== 2-oxoisovalerate dehydrogenase subunit alpha (Bckdha), Cavia porcellus [H0UTP1] ==

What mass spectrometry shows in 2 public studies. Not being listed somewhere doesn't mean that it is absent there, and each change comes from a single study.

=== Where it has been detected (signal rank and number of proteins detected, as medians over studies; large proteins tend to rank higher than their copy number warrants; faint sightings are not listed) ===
• sclera [#2000 of 6100 (1 study)]
• choroid [#2100 of 6700 (1 study)]
• retina [#2400 of 6600 (1 study)]

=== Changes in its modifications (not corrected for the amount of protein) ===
• S348 phosphorylation (XP_003462030.1): left ventricle free wall of guinea pig hearts | aortic constriction plus isoproterenol heart failure vs sham control | 1.5× higher (n=4)